Title: Danio rerio actr10, Actin-related protein 10

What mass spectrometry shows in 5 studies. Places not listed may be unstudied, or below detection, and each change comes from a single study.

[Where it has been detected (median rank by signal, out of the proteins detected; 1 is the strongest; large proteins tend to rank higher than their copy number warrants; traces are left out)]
- PAC2 cells	rank 1800 of 6400 (1 study)
- ventricle	rank 2300 of 5000 (1 study)
- eye	rank 1800 of 2700 (1 study)
- atrium	rank 2500 of 5300 (1 study)
- larva	rank 3600 of 6000 (1 study)
- larval trunk	rank 3700 of 5700 (1 study)

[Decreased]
- bbs1 knockout vs wild type, in whole eyes of adult zebrafish: 4.1x (n=4)